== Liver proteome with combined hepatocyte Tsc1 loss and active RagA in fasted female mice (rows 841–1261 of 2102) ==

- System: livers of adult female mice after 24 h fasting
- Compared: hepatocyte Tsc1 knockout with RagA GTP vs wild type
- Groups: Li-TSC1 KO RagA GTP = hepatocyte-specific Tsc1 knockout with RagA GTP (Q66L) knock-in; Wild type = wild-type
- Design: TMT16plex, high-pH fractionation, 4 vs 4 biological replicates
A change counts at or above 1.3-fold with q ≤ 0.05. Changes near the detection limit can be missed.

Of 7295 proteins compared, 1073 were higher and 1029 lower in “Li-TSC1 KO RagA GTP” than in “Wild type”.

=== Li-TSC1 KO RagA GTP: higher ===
gene,fold change,same direction in
Serpinf1,1.6×,4/4
Sowahc,1.6×,4/4
St3gal4,1.6×,4/4
Rab23,1.6×,4/4
Sting1,1.6×,4/4
Ankrd11,1.6×,4/4
Cfl1,1.6×,4/4
Hmox1,1.6×,4/4
Sparc,1.6×,4/4
Uap1l1,1.6×,4/4
Gga3,1.6×,4/4
Ptrhd1,1.6×,4/4
Fbln1,1.6×,4/4
Atp6v1e1,1.6×,4/4
Slc38a10,1.6×,4/4
Vat1,1.6×,4/4
Gid4,1.6×,4/4
Sts,1.6×,4/4
Map1s,1.6×,4/4
Eif2ak2,1.6×,4/4
Rcn2,1.6×,4/4
Ibtk,1.6×,4/4
Synm,1.6×,4/4
Ctsc,1.6×,4/4
Dtnbp1,1.6×,4/4
Cfh,1.6×,4/4
Cyp2d9,1.6×,4/4
Sh3pxd2b,1.6×,4/4
Arhgef16,1.6×,4/4
H3c2/H3c1,1.6×,4/4
Cpne8/Cpne5,1.6×,4/4
Degs1,1.6×,4/4
P4ha2,1.6×,4/4
Dnajb11,1.6×,4/4
Serpinb1a,1.6×,4/4
Postn,1.6×,4/4
Vhl,1.6×,4/4
Pbdc1,1.6×,4/4
Gid8,1.6×,4/4
Ap3s1,1.6×,4/4
Ptma,1.6×,4/4
Arhgdib,1.6×,4/4
Pgm3,1.6×,4/4
Cdipt,1.6×,4/4
Maoa,1.6×,4/4
Ly75,1.6×,4/4
Dst,1.6×,4/4
Tmed9,1.6×,4/4
Myo1f,1.6×,4/4
Fnbp4,1.6×,4/4
Arfip1,1.6×,4/4
Anxa4,1.6×,4/4
Arl6ip5,1.6×,4/4
Arl6ip1,1.6×,4/4
Cyp3a13,1.6×,4/4
P4ha1,1.6×,4/4
Slc43a2,1.6×,4/4
Mfge8,1.6×,4/4
Fam3c,1.6×,4/4
Ptpn23,1.6×,4/4
Dpep1,1.6×,4/4
Ltbp4,1.6×,4/4
C5,1.6×,4/4
Ccdc91,1.6×,4/4
Luzp1,1.6×,4/4
Lyrm2,1.6×,4/4
Bst2,1.6×,4/4
C8a,1.6×,4/4
Txndc17,1.6×,4/4
Gars1,1.6×,4/4
Cygb,1.6×,4/4
Dbn1,1.6×,4/4
Pyhin1/Ifi214,1.6×,4/4
Pttg1ip,1.5×,4/4
Impa1,1.5×,4/4
Plin3,1.5×,4/4
Igfbp7,1.5×,4/4
Mapre2,1.5×,4/4
Prune1,1.5×,4/4
Gmfg,1.5×,4/4
Lyz2,1.5×,4/4
Ccdc124,1.5×,4/4
Parp3,1.5×,4/4
Tnfaip8,1.5×,4/4
Uri1,1.5×,4/4
Ncor2,1.5×,4/4
Mug2,1.5×,4/4
Lrg1,1.5×,4/4
Rab31,1.5×,4/4
Cgnl1,1.5×,4/4
Lima1,1.5×,4/4
Smtn,1.5×,4/4
Nnmt,1.5×,4/4
Tnc,1.5×,4/4
Nucb1,1.5×,4/4
Lamb1,1.5×,4/4
Slc39a4,1.5×,4/4
Dctn5,1.5×,4/4
Cd2bp2,1.5×,4/4
Scamp3,1.5×,4/4
Ppp1r12a,1.5×,4/4
Dctn2,1.5×,4/4
Myadm,1.5×,4/4
Capza1,1.5×,4/4
Cd68,1.5×,4/4
Pafah1b3,1.5×,4/4
Sh3kbp1,1.5×,4/4
Gas7,1.5×,4/4
Nbeal1,1.5×,4/4
Hmgcs1,1.5×,4/4
Dstn,1.5×,4/4
Nsdhl,1.5×,4/4
Ptprcap,1.5×,4/4
Hsd17b13,1.5×,4/4
Hook2,1.5×,4/4
Arpin,1.5×,4/4
Pla1a,1.5×,4/4
Nme1,1.5×,4/4
Ear6,1.5×,4/4
Bet1l,1.5×,4/4
Erlin2,1.5×,4/4
Sdc2,1.5×,4/4
Abhd10,1.5×,4/4
Fnbp1,1.5×,4/4
Mast4,1.5×,4/4
Dnajb14,1.5×,4/4
Atp6v1g1,1.5×,4/4
Eef1d,1.5×,4/4
Wdr44,1.5×,4/4
Gm45808,1.5×,4/4
Apoc1,1.5×,4/4
Rab34,1.5×,4/4
Slc2a1,1.5×,4/4
Anxa3,1.5×,4/4
Cd44,1.5×,4/4
Tep1,1.5×,4/4
App,1.5×,4/4
Eri1,1.5×,4/4
Pwwp2b,1.5×,4/4
Asph,1.5×,4/4
Tom1l2,1.5×,4/4
Actr1a,1.5×,4/4
Carmil1,1.5×,4/4
Cd14,1.5×,4/4
Meaf6,1.5×,4/4
Cand2,1.5×,4/4
Ifi207,1.5×,4/4
Tmed7,1.5×,4/4
R3hdm4,1.5×,4/4
Dpysl2,1.5×,4/4
Antxr2,1.5×,4/4
Bet1,1.5×,4/4
Gprc5c,1.5×,4/4
Fryl,1.5×,4/4
Tfe3,1.5×,4/4
Tacc2,1.5×,4/4
Tsku,1.5×,4/4
Cyrib,1.5×,4/4
Haus3,1.5×,4/4
Raet1d,1.5×,4/4
Vtn,1.5×,4/4
Smim12,1.5×,4/4
Gss,1.5×,4/4
Rgs10,1.5×,4/4
Efhd2,1.5×,4/4
Mrtfb,1.5×,4/4
Mpp7,1.5×,4/4
Hps5,1.5×,4/4
Mycbp,1.5×,4/4
Itm2c,1.5×,4/4
Snx10,1.5×,4/4
Ubap2,1.5×,4/4
Ppp1r14b,1.5×,4/4
Tubb6,1.5×,4/4
Lcp2,1.5×,4/4
Bloc1s2,1.5×,4/4
Rtn4,1.5×,4/4
Qars1,1.5×,4/4
Prrc2b,1.5×,4/4
Itpr3,1.5×,4/4
Selenof,1.5×,4/4
Reep5,1.5×,4/4
Fndc3b,1.5×,4/4
Fyb1,1.5×,4/4
Chid1,1.5×,4/4
Uba52/Ubc/Ubb,1.5×,4/4
Nfkb2,1.5×,4/4
Tor1aip1,1.5×,4/4
Pkm,1.5×,4/4
Vill,1.5×,4/4
Rwdd1,1.5×,4/4
Fam210a,1.5×,4/4
Bloc1s4,1.5×,4/4
Wars1,1.5×,4/4
Gls,1.5×,4/4
Ankrd40,1.5×,4/4
1110065P20Rik,1.5×,4/4
Dock2,1.5×,4/4
Camsap3,1.5×,4/4
Cd302,1.5×,4/4
Ptprc,1.5×,4/4
Actc1/Acta1,1.5×,4/4
Bcat2,1.5×,4/4
Serpina10,1.5×,4/4
Aven,1.5×,4/4
Stam2,1.5×,4/4
Tpm3,1.5×,4/4
Ccpg1,1.5×,4/4
Nrdc,1.5×,4/4
Sh3bgrl,1.5×,4/4

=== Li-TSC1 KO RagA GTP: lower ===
symbol,fold change,same direction in
Slc25a47,1.6×,4/4
Q99KU6,1.6×,4/4
Acad11,1.6×,4/4
Cd38,1.6×,4/4
Ugt3a2,1.6×,4/4
Pcp4l1,1.6×,4/4
Cyp2b10,1.6×,4/4
Pcca,1.6×,4/4
Atp11c,1.6×,4/4
Slc25a13,1.6×,4/4
Thnsl2,1.6×,4/4
Mtfp1,1.6×,4/4
Chia,1.6×,4/4
Fabp2,1.6×,4/4
Dhrs11,1.6×,4/4
Hnf4a,1.6×,4/4
Epb41,1.6×,4/4
Scly,1.6×,4/4
Trub2,1.6×,4/4
Pdk2,1.6×,4/4
Timp3,1.6×,4/4
Lcat,1.6×,4/4
Gstp3,1.6×,4/4
Ncald,1.6×,4/4
Ptgr3,1.6×,4/4
Pex7,1.6×,4/4
Cd81,1.6×,4/4
Abcb6,1.6×,4/4
Ugt2b17,1.6×,4/4
Elovl2,1.6×,4/4
Agmat,1.6×,4/4
Pex13,1.6×,4/4
Crot,1.6×,4/4
Cavin2,1.6×,4/4
Selenop,1.6×,4/4
Gpat4,1.6×,4/4
Slc6a13,1.6×,4/4
Mrc1,1.6×,4/4
Naprt,1.6×,4/4
Echdc3,1.6×,4/4
Papss2,1.6×,4/4
Acads,1.6×,4/4
Stxbp1,1.6×,4/4
Rgn,1.6×,4/4
Nars2,1.6×,4/4
Prmt6,1.6×,4/4
Mme,1.6×,4/4
Por,1.6×,4/4
Miga2,1.6×,4/4
Tmem254,1.6×,4/4
Dlat,1.6×,4/4
Fahd2a,1.6×,4/4
Onecut3/Onecut2,1.6×,4/4
Aldh5a1,1.6×,4/4
A1cf,1.6×,4/4
Stradb,1.6×,4/4
Scrn2,1.6×,4/4
Nfix,1.6×,4/4
Pank3,1.6×,4/4
Alg6,1.6×,4/4
Hps6,1.6×,4/4
Slc4a4,1.6×,4/4
Klhdc3,1.6×,4/4
Gnmt,1.6×,4/4
Akr1c20,1.6×,4/4
Apoa5,1.6×,4/4
Akr1c12,1.6×,4/4
Arsg,1.6×,4/4
Igfals,1.6×,4/4
Lpcat3,1.6×,4/4
Mto1,1.6×,4/4
Dnph1,1.6×,4/4
Efr3a,1.6×,4/4
Mlycd,1.6×,4/4
Esr1,1.6×,4/4
Pla2g6,1.6×,4/4
Fam234a,1.6×,4/4
Ccnd1,1.6×,4/4
Slc10a5,1.6×,4/4
Ldah,1.6×,4/4
Mccc2,1.6×,4/4
Igfbp2,1.6×,4/4
Pycr3,1.6×,4/4
Rdh16,1.6×,4/4
Pxmp2,1.6×,4/4
Ankrd46,1.5×,4/4
Mfsd3,1.5×,4/4
Itih1,1.5×,4/4
Hyal1,1.5×,4/4
Pzp,1.5×,4/4
Sord,1.5×,4/4
Crp,1.5×,4/4
Carnmt1,1.5×,4/4
Nt5dc2,1.5×,4/4
Amt,1.5×,4/4
Apoa2,1.5×,4/4
Agpat2,1.5×,4/4
Cyp4f13,1.5×,4/4
L2hgdh,1.5×,4/4
Npr1,1.5×,4/4
Aldh3a2,1.5×,4/4
Cideb,1.5×,4/4
Prxl2a,1.5×,4/4
Mlx,1.5×,4/4
Ugt2a3,1.5×,4/4
Gcat,1.5×,4/4
Fetub,1.5×,4/4
Plxnc1,1.5×,4/4
Tefm,1.5×,4/4
Sox5/Sox6,1.5×,4/4
Slc25a44,1.5×,4/4
Chn2,1.5×,4/4
Ptgr2,1.5×,4/4
Slc2a3,1.5×,4/4
Ube2e2,1.5×,4/4
Dapk1,1.5×,4/4
Acaa1b,1.5×,4/4
Bckdhb,1.5×,4/4
Isoc2b,1.5×,4/4
Gfra1,1.5×,4/4
Eef2k,1.5×,4/4
Rtn4ip1,1.5×,4/4
Pcmtd1,1.5×,4/4
Kit,1.5×,4/4
Phb1,1.5×,4/4
Rab27b,1.5×,4/4
Ttyh2,1.5×,4/4
Acat3,1.5×,4/4
Tlcd4,1.5×,4/4
Ppa2,1.5×,4/4
Echs1,1.5×,4/4
Fggy,1.5×,4/4
Fpgs,1.5×,4/4
Slc25a30,1.5×,4/4
Echdc1,1.5×,4/4
Haao,1.5×,4/4
Serpine2,1.5×,4/4
Txnrd2,1.5×,4/4
Acsm3,1.5×,4/4
Mettl5,1.5×,4/4
Tmbim6,1.5×,4/4
Mpc2,1.5×,4/4
Tbrg4,1.5×,4/4
Shfl,1.5×,4/4
Prdx2,1.5×,4/4
Slc27a2,1.5×,4/4
Inpp5a,1.5×,4/4
Gzf1,1.5×,4/4
Rnf169,1.5×,4/4
Stx2,1.5×,4/4
Q8VE95,1.5×,4/4
Cebpa,1.5×,4/4
Daam1,1.5×,4/4
Pxmp4,1.5×,4/4
Pkp1,1.5×,4/4
Got2,1.5×,4/4
Arsb,1.5×,4/4
Hmgcl,1.5×,4/4
Gbp1,1.5×,4/4
Sirt3,1.5×,4/4
D8Ertd738e,1.5×,4/4
Gpam,1.5×,4/4
Mvb12a,1.5×,4/4
Ctbs,1.5×,4/4
Atp1a1,1.5×,4/4
Slc19a2,1.5×,4/4
Serhl,1.5×,4/4
Tysnd1,1.5×,4/4
Stag2,1.5×,4/4
Keap1,1.5×,4/4
Atp1b1,1.5×,4/4
Aco2,1.5×,4/4
A430005L14Rik,1.5×,4/4
Acsf3,1.5×,4/4
Ces2e,1.5×,4/4
Agtr1a,1.5×,4/4
Pex10,1.5×,4/4
Saraf,1.5×,4/4
Prdx6,1.5×,4/4
Atp9a,1.5×,4/4
Ocln,1.5×,4/4
Enpp1,1.5×,4/4
Mib1,1.5×,4/4
Add1,1.5×,4/4
Lyve1,1.5×,4/4
Pde4c,1.5×,4/4
Gstz1,1.5×,4/4
Arpc1a,1.5×,4/4
Hibch,1.5×,4/4
Grhpr,1.5×,4/4
Mapk12,1.5×,4/4
Ttpa,1.5×,4/4
Tmem201,1.5×,4/4
Uck1,1.5×,4/4
Cebpb,1.5×,4/4
Fkbp8,1.5×,4/4
Dnah9,1.5×,4/4
Rmdn3,1.5×,4/4
Cpne2,1.5×,4/4
Gstt2,1.5×,4/4
Tspan14,1.5×,4/4
Sfxn2,1.5×,4/4
Sult5a1,1.5×,4/4
Suclg1,1.5×,4/4
Scpep1,1.5×,4/4
Idnk,1.5×,4/4
Kat5,1.5×,4/4
Oplah,1.5×,4/4
Anks1a,1.5×,4/4
Sucla2,1.5×,4/4
Mmut,1.5×,4/4